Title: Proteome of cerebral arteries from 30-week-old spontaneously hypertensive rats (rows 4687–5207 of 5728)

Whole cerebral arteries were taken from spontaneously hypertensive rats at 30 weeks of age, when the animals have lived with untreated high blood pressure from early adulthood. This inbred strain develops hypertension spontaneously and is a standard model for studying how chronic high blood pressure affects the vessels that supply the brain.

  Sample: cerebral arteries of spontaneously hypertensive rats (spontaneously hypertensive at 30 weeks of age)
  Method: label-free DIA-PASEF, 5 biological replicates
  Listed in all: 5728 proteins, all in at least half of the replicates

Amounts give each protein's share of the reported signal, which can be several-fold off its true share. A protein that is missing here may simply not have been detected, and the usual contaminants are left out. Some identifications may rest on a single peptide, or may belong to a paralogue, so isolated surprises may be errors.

Vps8: 19 ppm; Armc6: 19 ppm; Srbd1: 19 ppm; Dazap1: 19 ppm; Sorting nexin-16 (Snx16): 19 ppm; Beclin-1 (Becn1): 19 ppm; Casein kinase I isoform delta (Csnk1d): 19 ppm; Serine/threonine-protein kinase N2 (Pkn2): 19 ppm; Pbrm1: 19 ppm; Protein O-GlcNAcase (Oga): 19 ppm; Inactive rhomboid protein 1 (Rhbdf1): 19 ppm; Palmdelphin (Palmd): 19 ppm; Lrrc40: 19 ppm; Insulin receptor (Insr): 19 ppm; Ubfd1: 19 ppm; Qng1: 19 ppm; Cntnap2: 19 ppm; Glucocorticoid receptor (Nr3c1): 19 ppm; Neuroligin-2 (Nlgn2): 19 ppm; Tek: 19 ppm; Large ribosomal subunit protein bL17m (Mrpl17): 19 ppm; Tbc1d24: 19 ppm; Abl1: 19 ppm; Chuk: 18 ppm; Thromboxane-A synthase (Tbxas1): 18 ppm; Synergin gamma (Synrg): 18 ppm; Tank: 18 ppm; Hephaestin (Heph): 18 ppm.
Slc25a26: 18 ppm; Zfyve1: 18 ppm; Geranylgeranyl transferase type-1 subunit beta (Pggt1b): 18 ppm; Oxnad1: 18 ppm; Map3k5: 18 ppm; Nucleoside diphosphate kinase homolog 7 (Nme7): 18 ppm; Cytosolic phospholipase A2 (Pla2g4a): 18 ppm; Coq10a: 18 ppm; Cutc: 18 ppm; Mta3: 18 ppm; Nhs: 18 ppm; Neuroligin-3 (Nlgn3): 18 ppm; Lysophosphatidylcholine acyltransferase 2 (Lpcat2): 18 ppm; Protein phosphatase 1 regulatory subunit 1B (Ppp1r1b): 18 ppm; Vamp4: 18 ppm; Ubp1: 18 ppm; Solute carrier family 12 member 9 (Slc12a9): 18 ppm; Coa6: 18 ppm; Cnnm3: 18 ppm; Target of rapamycin complex 2 subunit MAPKAP1 (Mapkap1): 18 ppm; Itprip: 18 ppm; Mettl9: 18 ppm; Golt1b: 18 ppm; Vesicular inhibitory amino acid transporter (Slc32a1): 18 ppm; RAF proto-oncogene serine/threonine-protein kinase (Raf1): 18 ppm; Irf2: 18 ppm; Neuroendocrine protein 7B2 (Scg5): 18 ppm; Mitofusin-1 (Mfn1): 18 ppm.
MHC class I-like protein MILL1 (Mill1): 18 ppm; Rab42: 18 ppm; Large ribosomal subunit protein uL15 (LOC108351703): 18 ppm; FAST kinase domain-containing protein 2, mitochondrial (Fastkd2): 18 ppm; General transcription factor IIF subunit 1 (Gtf2f1): 18 ppm; Naa10: 18 ppm; Dehydrogenase/reductase SDR family member 6 (Bdh2): 18 ppm; Plxna1: 18 ppm; Arhgap5: 18 ppm; Splicing regulatory glutamine/lysine-rich protein 1 (Srek1): 18 ppm; Gtpbp6: 18 ppm; Mbd3: 18 ppm; Tnpo2: 18 ppm; Dpm3: 18 ppm; Pituitary tumor-transforming gene 1 protein-interacting protein (Pttg1ip): 18 ppm; Mboat7: 18 ppm; Neurogenic locus notch homolog protein 1 (Notch1): 18 ppm; Copine-7 (Cpne7): 18 ppm; Tor2a: 18 ppm; Proline-rich transmembrane protein 2 (Prrt2): 18 ppm; Cnot3: 18 ppm; TRAF-type zinc finger domain-containing protein 1 (Trafd1): 18 ppm; Malignant T-cell-amplified sequence 1 (Mcts1): 18 ppm; Phosphatase and actin regulator 2 (Phactr2): 18 ppm; N-acetylgalactosamine kinase (Galk2): 18 ppm; Complexin-1 (Cplx1): 18 ppm; Small ribosomal subunit protein mS26 (Mrps26): 18 ppm; Mitochondrial dynamics protein MID51 (Mief1): 18 ppm.
Hepacam: 18 ppm; Acetoacetyl-CoA synthetase (Aacs): 18 ppm; Serine/threonine-protein phosphatase 2A 55 kDa regulatory subunit B delta isoform (Ppp2r2d): 18 ppm; Fbn2: 18 ppm; Myocyte-specific enhancer factor 2D (Mef2d): 18 ppm; Lama1: 18 ppm; Chloride intracellular channel protein 2 (Clic2): 18 ppm; Dennd4a: 18 ppm; Dual specificity calcium/calmodulin-dependent 3',5'-cyclic nucleotide phosphodiesterase 1B (Pde1b): 18 ppm; Solute carrier organic anion transporter family member 2B1 (Slco2b1): 18 ppm; Adhesion G-protein coupled receptor G2 (Adgrg2): 18 ppm; Ranbp6: 18 ppm; Ubiquitin-like domain-containing CTD phosphatase 1 (Ublcp1): 18 ppm; Major prion protein (Prnp): 18 ppm; Bves: 18 ppm; TSC22 domain family protein 1 (Tsc22d1): 18 ppm; Protein dpy-30 homolog (Dpy30): 18 ppm; MAP/microtubule affinity-regulating kinase 3 (Mark3): 18 ppm; Alcohol dehydrogenase 1 (Adh1): 18 ppm; Mettl16: 18 ppm; Muskelin (Mkln1): 18 ppm; Ipo4: 18 ppm; Ephrin type-A receptor 3 (Epha3): 18 ppm; Heterogeneous nuclear ribonucleoprotein A3 (Hnrnpa3): 18 ppm; ER membrane protein complex subunit 10 (Emc10): 18 ppm; Itgax: 18 ppm; Tfcp2: 18 ppm; Ints13: 18 ppm.
Intracellular hyaluronan-binding protein 4 (Habp4): 18 ppm; Pusl1: 18 ppm; CXADR-like membrane protein (Clmp): 18 ppm; Ccser2: 18 ppm; Creg1: 18 ppm; Gap junction beta-2 protein (Gjb2): 18 ppm; Protein C-mannosyl-transferase DPY19L1 (Dpy19l1): 18 ppm; Crocc: 18 ppm; mRNA cap guanine-N(7) methyltransferase (Rnmt): 17 ppm; Glutathione hydrolase 7 (Ggt7): 17 ppm; Lysosomal acid lipase/cholesteryl ester hydrolase (Lipa): 17 ppm; Novel acetylcholine receptor chaperone (Tmem35a): 17 ppm; Transmembrane protein 107 (ENSRNOG00000067865): 17 ppm; Samhd1: 17 ppm; Tpgs1: 17 ppm; Lrch4: 17 ppm; Collagen alpha-1(V) chain (Col5a1): 17 ppm; Nsun4: 17 ppm; Mrps16: 17 ppm; Akr1b10: 17 ppm; Ptrh2: 17 ppm; BET1-like protein (Bet1l): 17 ppm; Reduced folate transporter (Slc19a1): 17 ppm; Ints4: 17 ppm; Anapc4: 17 ppm; Osbpl8: 17 ppm; SHC-transforming protein 2 (Shc2): 17 ppm; Beta-arrestin-2 (Arrb2): 17 ppm.
Mrpl32: 17 ppm; Ptprk: 17 ppm; RCG29233 (LOC102546572): 17 ppm; Bcl2-associated agonist of cell death (Bad): 17 ppm; Gpt2: 17 ppm; Kif21a: 17 ppm; Scyl2: 17 ppm; Ap1s2: 17 ppm; Sodium-coupled neutral amino acid symporter 2 (Slc38a2): 17 ppm; Tcof1: 17 ppm; SWI/SNF-related matrix-associated actin-dependent regulator of chromatin subfamily E member 1 (Smarce1): 17 ppm; Chpf2: 17 ppm; Regulator of microtubule dynamics protein 2 (Rmdn2): 17 ppm; Large ribosomal subunit protein uL2m (Mrpl2): 17 ppm; ATP-binding cassette subfamily C member 4 (Abcc4): 17 ppm; Lipt2: 17 ppm; Fatty acid desaturase 3 (Fads3): 17 ppm; Snx30: 17 ppm; Protein HTATIP2 (Htatip2): 17 ppm; Fggy: 17 ppm; Kinesin heavy chain isoform 5C (Kif5c): 17 ppm; Succinate dehydrogenase assembly factor 2, mitochondrial (Sdhaf2): 17 ppm; Calsequestrin-2 (Casq2): 17 ppm; Serum paraoxonase/arylesterase 1 (Pon1): 17 ppm; Ctsf: 17 ppm; Leucine zipper putative tumor suppressor 2 (Lzts2): 17 ppm; Very long chain fatty acid elongase 5 (Elovl5): 17 ppm; Complex I assembly factor TIMMDC1, mitochondrial (Timmdc1): 17 ppm.
Arhgap31: 17 ppm; Protein phosphatase inhibitor 2 (Ppp1r2): 17 ppm; Plekhf2: 17 ppm; Ras-related protein Rab-9A (Rab9a): 17 ppm; Ubr2: 17 ppm; Usp3: 17 ppm; Syntaxin-5 (Stx5): 17 ppm; Macroh2a2: 17 ppm; Ranbp10: 17 ppm; Srp14: 17 ppm; Vesicle-associated membrane protein 1 (Vamp1): 17 ppm; von Hippel-Lindau disease tumor suppressor (Vhl): 17 ppm; Gpat4: 17 ppm; Phosphatidylinositol 4-phosphate 5-kinase type-1 alpha (Pip5k1a): 17 ppm; Nmnat1: 17 ppm; Serine/threonine-protein phosphatase PGAM5, mitochondrial (Pgam5): 17 ppm; Tns3: 17 ppm; Vps37c: 17 ppm; Cpxm2: 17 ppm; Brevican core protein (Bcan): 17 ppm; Mrpl55: 17 ppm; Dipk2a: 17 ppm; Amidophosphoribosyltransferase (Ppat): 17 ppm; Diphthine--ammonia ligase (Dph6): 17 ppm; Mitochondrial thiamine pyrophosphate carrier (Slc25a19): 17 ppm; Lage3: 17 ppm; Exosc3: 17 ppm; Sowahc: 17 ppm.
Protein YIPF4 (Yipf4): 17 ppm; L3hypdh: 17 ppm; Vitamin K epoxide reductase complex subunit 1-like protein 1 (Vkorc1l1): 17 ppm; Supt4h1: 17 ppm; CaM kinase-like vesicle-associated protein (Camkv): 17 ppm; Ptpn13: 17 ppm; Son: 17 ppm; Lrrc75a: 17 ppm; Cibar1: 17 ppm; Anapc7: 16 ppm; Ppp6r2: 16 ppm; Itih4: 16 ppm; Spint2: 16 ppm; Ptprb: 16 ppm; Tpk1: 16 ppm; Ethylmalonyl-CoA decarboxylase (Echdc1): 16 ppm; Pnn: 16 ppm; Cell adhesion molecule CEACAM3 (Ceacam3): 16 ppm; Metalloproteinase inhibitor 2 (Timp2): 16 ppm; RWD domain-containing protein 1 (Rwdd1): 16 ppm; Discoidin, CUB and LCCL domain-containing protein 2 (Dcbld2): 16 ppm; Ribose-phosphate pyrophosphokinase 1 (Prps1): 16 ppm; Adam23: 16 ppm; Sh3bgr: 16 ppm; Bcas3: 16 ppm; Pstpip1: 16 ppm; C-type lectin domain family 11 member A (Clec11a): 16 ppm; 85/88 kDa calcium-independent phospholipase A2 (Pla2g6): 16 ppm.
Pacs2: 16 ppm; Parp9: 16 ppm; Ifit2: 16 ppm; Slc7a14: 16 ppm; Polyunsaturated fatty acid 5-lipoxygenase (Alox5): 16 ppm; Clmn: 16 ppm; Sat2: 16 ppm; THO complex subunit 5 homolog (Thoc5): 16 ppm; Sap30l: 16 ppm; Mitochondrial import inner membrane translocase subunit Tim10 B (Timm10b): 16 ppm; Ppil4: 16 ppm; Actin-binding LIM protein 2 (Ablim2): 16 ppm; Tdrkh: 16 ppm; Dctn6: 16 ppm; Palmitoyltransferase ZDHHC3 (Zdhhc3): 16 ppm; Lactb: 16 ppm; InaD-like protein (Patj): 16 ppm; Tspan3: 16 ppm; Long-chain-fatty-acid--CoA ligase 5 (Acsl5): 16 ppm; Frzb: 16 ppm; Jupiter microtubule associated homolog 2 (Jpt2): 16 ppm; Larp1: 16 ppm; Serpinf1: 16 ppm; Tyw1: 16 ppm; Ntpcr: 16 ppm; Transcription termination factor 2, mitochondrial (Mterf2): 16 ppm; Tec: 16 ppm; Psmg3: 16 ppm.
Protein Smaug homolog 1 (Samd4a): 16 ppm; Vitamin K-dependent protein S (Pros1): 16 ppm; Protein arginine N-methyltransferase 7 (Prmt7): 16 ppm; Arl15: 16 ppm; Mitogen-activated protein kinase kinase kinase 7 (Map3k7): 16 ppm; Lrrc20: 16 ppm; Ago1: 16 ppm; Neurosecretory protein VGF (Vgf): 16 ppm; Slc39a12: 16 ppm; Sp100: 16 ppm; Epidermal growth factor receptor kinase substrate 8 (Eps8): 16 ppm; Complement component C9 (C9): 16 ppm; Transthyretin (Ttr): 16 ppm; Rnf170: 16 ppm; Glycerophosphocholine cholinephosphodiesterase ENPP6 (Enpp6): 16 ppm; Apolipoprotein B-100 (Apob): 16 ppm; E3 ubiquitin-protein ligase RING1 (Ring1): 16 ppm; C2cd5: 16 ppm; SH3 domain-containing kinase-binding protein 1 (Sh3kbp1): 16 ppm; Hddc3: 16 ppm; A-kinase anchor protein 13 (Akap13): 16 ppm; Lsp1: 16 ppm; Ppp1r8: 16 ppm; Chmp7: 16 ppm; Sodium-driven chloride bicarbonate exchanger (Slc4a10): 16 ppm; Rap2c: 16 ppm; Pym1: 16 ppm; Syntaxin-6 (Stx6): 16 ppm.
Reep1: 16 ppm; Homer protein homolog 3 (Homer3): 16 ppm; Synaptotagmin-like protein 4 (Sytl4): 16 ppm; Trnt1: 16 ppm; AP-2 complex subunit beta (Ap2b1): 16 ppm; Churc1: 16 ppm; Coenzyme Q-binding protein COQ10 homolog B, mitochondrial (Coq10b): 16 ppm; Usp8: 16 ppm; Arhgef10: 16 ppm; Unconventional myosin-IXb (Myo9b): 16 ppm; Egl nine homolog 1 (Egln1): 16 ppm; Ttc13: 16 ppm; Cstf3: 16 ppm; Spred1: 16 ppm; Ubiquitin carboxyl-terminal hydrolase MINDY-1 (Mindy1): 15 ppm; Dimethylaniline monooxygenase [N-oxide-forming] 4 (Fmo4): 15 ppm; Mxra7: 15 ppm; Stxbp4: 15 ppm; Endosomal/lysosomal proton channel TMEM175 (Tmem175): 15 ppm; Bcl2l13: 15 ppm; Ddi2: 15 ppm; Ikzf5: 15 ppm; Snw1: 15 ppm; Trappc12: 15 ppm; Patatin-like phospholipase domain-containing protein 2 (Pnpla2): 15 ppm; Mitochondrial glutamate carrier 2 (Slc25a18): 15 ppm; GTP-binding protein Rab-3D (Rab3d): 15 ppm; P4htm: 15 ppm.
Protein O-linked-mannose beta-1,4-N-acetylglucosaminyltransferase 2 (Pomgnt2): 15 ppm; Vps41: 15 ppm; Serine racemase (Srr): 15 ppm; Arhgap42: 15 ppm; Afamin (Afm): 15 ppm; Receptor tyrosine-protein kinase erbB-2 (Erbb2): 15 ppm; Pnkd: 15 ppm; SUMO-interacting motif-containing protein 1 (Simc1): 15 ppm; Cemip2: 15 ppm; Mrps17: 15 ppm; Alpha-endosulfine (Ensa): 15 ppm; Ddx50: 15 ppm; Furin (Furin): 15 ppm; Outer kinetochore KNL1 complex subunit ZWINT (Zwint): 15 ppm; ENSRNOG00000064457: 15 ppm; Lyst: 15 ppm; Guanine nucleotide-binding protein subunit alpha-12 (Gna12): 15 ppm; Gtf3c2: 15 ppm; N-acylneuraminate-9-phosphatase (Nanp): 15 ppm; Homocysteine-responsive endoplasmic reticulum-resident ubiquitin-like domain member 2 protein (Herpud2): 15 ppm; Icam5: 15 ppm; Zfp638: 15 ppm; Pogz: 15 ppm; Bnip2: 15 ppm; Aig1: 15 ppm; Cyfip2: 15 ppm; Probable phospholipid-transporting ATPase IIB (Atp9b): 15 ppm; Sorting nexin-15 (Snx15): 15 ppm.
Nfkbie: 15 ppm; Tmem50a: 15 ppm; Large ribosomal subunit protein uL14m (Mrpl14): 15 ppm; 26S proteasome non-ATPase regulatory subunit 10 (Psmd10): 15 ppm; Fbxo38: 15 ppm; Isopentenyl-diphosphate Delta-isomerase 1 (Idi1): 15 ppm; Serine/threonine-protein phosphatase 1 regulatory subunit 10 (Ppp1r10): 15 ppm; Tradd: 15 ppm; Sodium/iodide cotransporter (Slc5a5): 15 ppm; Rbm17: 15 ppm; Cpxm1: 15 ppm; Serpinb1b: 15 ppm; Nuclear distribution protein nudE-like 1 (Ndel1): 15 ppm; Golgin subfamily A member 7 (Golga7): 15 ppm; Dimt1: 15 ppm; Lmbrd2: 15 ppm; Ns5atp4: 15 ppm; Interleukin-18 (Il18): 15 ppm; Tut7: 15 ppm; Caspase-6 (Casp6): 15 ppm; WD repeat domain 54 (Wdr54): 15 ppm; Ptpru: 15 ppm; Tetratricopeptide repeat protein 39B (Ttc39b): 15 ppm; Diacylglycerol kinase beta (Dgkb): 14 ppm; Rbfa: 14 ppm; Rbks: 14 ppm; Geranylgeranyl transferase type-2 subunit alpha (Rabggta): 14 ppm; Neuronal membrane glycoprotein M6-b (Gpm6b): 14 ppm.
Lanosterol synthase (Lss): 14 ppm; Rin3: 14 ppm; Atp11a: 14 ppm; Zinc finger protein 183 (Rnf113a2): 14 ppm; Gdap1l1: 14 ppm; Two pore calcium channel protein 1 (Tpcn1): 14 ppm; Msto1: 14 ppm; Tbc1d13: 14 ppm; Exosc6: 14 ppm; Fchsd2: 14 ppm; eIF-2-alpha kinase GCN2 (Eif2ak4): 14 ppm; Heca: 14 ppm; Synaptosomal-associated protein 29 (Snap29): 14 ppm; Gdpd2: 14 ppm; Rrm2b: 14 ppm; Tbck: 14 ppm; Kbtbd11: 14 ppm; Exd2: 14 ppm; Protein CASC3 (Casc3): 14 ppm; Trophoblast glycoprotein (Tpbg): 14 ppm; Autophagy-related protein 9A (Atg9a): 14 ppm; Dhx38: 14 ppm; Smurf2: 14 ppm; Dnajb14: 14 ppm; Txnrd3: 14 ppm; Rngtt: 14 ppm; Ubiquitin carboxyl-terminal hydrolase 10 (Usp10): 14 ppm; Methionine synthase reductase (Mtrr): 14 ppm.
Galnt16: 14 ppm; Prkrip1: 14 ppm; Mrpl18: 14 ppm; Dystrophin-related protein 2 (Drp2): 14 ppm; Med12: 14 ppm; SR-related and CTD-associated factor 8 (Scaf8): 14 ppm; Serine/threonine-protein phosphatase 2A 65 kDa regulatory subunit A beta isoform (Ppp2r1b): 14 ppm; Mmaa: 14 ppm; MAGUK p55 subfamily member 2 (Mpp2): 14 ppm; Myosin regulatory light chain 12B (Myl12b): 14 ppm; Maz: 14 ppm; E3 ubiquitin-protein ligase RNF146 (Rnf146): 14 ppm; Usp25: 14 ppm; Copper-transporting ATPase 1 (Atp7a): 14 ppm; Plekha1: 14 ppm; Augurin (Ecrg4): 14 ppm; Arhgap26: 14 ppm; Ap3s2: 14 ppm; Apip: 14 ppm; Gng3: 14 ppm; Dcun1d2: 14 ppm; Metallothionein-2 (Mt2): 14 ppm; Mtfp1: 14 ppm; tRNA (34-2'-O)-methyltransferase regulator WDR6 (Wdr6): 14 ppm; PDZ domain-containing protein 2 (Pdzd2): 14 ppm; Ppwd1: 14 ppm; GTP-binding protein 4 (Gtpbp4): 14 ppm; SNARE-associated protein Snapin (Snapin): 14 ppm.
Med27: 14 ppm; H4f3: 14 ppm; Aromatic-L-amino-acid decarboxylase (Ddc): 14 ppm; NAD(+) hydrolase SARM1 (Sarm1): 14 ppm; Clec14a: 14 ppm; Vps13d: 14 ppm; Pigo: 13 ppm; Fbxl22: 13 ppm; DCN1-like protein 3 (Dcun1d3): 13 ppm; Mgst3: 13 ppm; DNA polymerase delta catalytic subunit (Pold1): 13 ppm; Mettl14: 13 ppm; LIM domain-containing protein 2 (Limd2): 13 ppm; Carboxypeptidase D (Cpd): 13 ppm; Vps37b: 13 ppm; Pdcd2l: 13 ppm; Exocyst complex component 6 (Exoc6): 13 ppm; Zbtb16: 13 ppm; Nmd3: 13 ppm; Mrps6: 13 ppm; Zswim8: 13 ppm; Dpagt1: 13 ppm; Irak4: 13 ppm; Ras-related GTP-binding protein B (RragB): 13 ppm; Adck1: 13 ppm; Serine protease 23 (Prss23): 13 ppm; Prolyl 3-hydroxylase 2 (P3h2): 13 ppm; Ubiquitin/ISG15-conjugating enzyme E2 L6 (Ube2l6): 13 ppm.
Protein VAC14 homolog (Vac14): 13 ppm; Ifi47: 13 ppm; Phosphatidylinositol-3,5-bisphosphate 3-phosphatase MTMR3 (Mtmr3): 13 ppm; Importin subunit alpha-5 (Kpna1): 13 ppm; Ripk1: 13 ppm; Ears2: 13 ppm; Cytoplasmic dynein 2 heavy chain 1 (Dync2h1): 13 ppm; DDB1- and CUL4-associated factor 11 (Dcaf11): 13 ppm; Smg8: 13 ppm; Cardiotrophin-1 (Ctf1): 13 ppm; E3 ubiquitin-protein ligase BRE1B (Rnf40): 13 ppm; Cdh10: 13 ppm; Broad substrate specificity ATP-binding cassette transporter ABCG2 (Abcg2): 13 ppm; ADP-ribosylation factor-related protein 1 (Arfrp1): 13 ppm; Hnrnpr: 13 ppm; Sars2: 13 ppm; Cadps2: 13 ppm; Ehbp1: 13 ppm; Tetratricopeptide repeat protein 19, mitochondrial (Ttc19): 13 ppm; Ebna1bp2: 13 ppm; Gbp6: 13 ppm; Cmip: 13 ppm; FYN-binding protein 1 (Fyb1): 13 ppm; C1qtnf2: 13 ppm; LOC681544: 13 ppm; Cmc2: 13 ppm; RNA polymerase II-associated factor 1 homolog (Paf1): 13 ppm; SUMO-conjugating enzyme UBC9 (Ube2i): 13 ppm.
LOC679383: 13 ppm; Forkhead box protein P1 (Foxp1): 13 ppm; Pyruvate dehydrogenase E1 component subunit alpha, somatic form, mitochondrial (Pdha1): 13 ppm; Ipo11-ps1: 13 ppm; Protein unc-119 homolog A (Unc119): 13 ppm; Protein NDRG4 (Ndrg4): 13 ppm; A-kinase anchor protein 8 (Akap8): 13 ppm; Atrial natriuretic peptide receptor 1 (Npr1): 13 ppm; Rpl7-ps3: 13 ppm; Cog2: 13 ppm; Hykk: 13 ppm; VPS35 endosomal protein-sorting factor-like (Vps35l): 13 ppm; Slc39a10: 13 ppm; Ahctf1: 13 ppm; Neuropilin-2 (Nrp2): 13 ppm; Itfg2: 13 ppm; Protein AATF (Aatf): 13 ppm; Dcaf1: 13 ppm; Dctn5: 13 ppm; Mtg1: 13 ppm; Mannose-1-phosphate guanylyltransferase regulatory subunit alpha (Gmppa): 13 ppm; 5-azacytidine-induced protein 2 (Azi2): 13 ppm; High affinity copper uptake protein 1 (Slc31a1): 13 ppm; E3 ubiquitin-protein ligase RNF181 (Rnf181): 13 ppm; Aftph: 12 ppm; 8-oxo-dGDP phosphatase NUDT18 (Nudt18): 12 ppm; Spliceosome-associated protein CWC15 homolog (Cwc15): 12 ppm; Adhesion G protein-coupled receptor L3 (Adgrl3): 12 ppm.
Serine/threonine-protein kinase D2 (Prkd2): 12 ppm; Retinoblastoma-like protein 1 (Rbl1): 12 ppm; Pleckstrin (Plek): 12 ppm; Neprilysin (Mme): 12 ppm; Rano class II histocompatibility antigen, D-1 beta chain (RT1-Db1): 12 ppm; Cep170: 12 ppm; SH2B adapter protein 1 (Sh2b1): 12 ppm; Nckipsd: 12 ppm; Ndufa3: 12 ppm; mRNA export factor GLE1 (Gle1): 12 ppm; Peds1: 12 ppm; Melanoma-associated antigen D1 (Maged1): 12 ppm; WD repeat-containing protein 81 (Wdr81): 12 ppm; Rrm1: 12 ppm; Attractin (Atrn): 12 ppm; Potassium channel subfamily K member 6 (Kcnk6): 12 ppm; Itgb8: 12 ppm.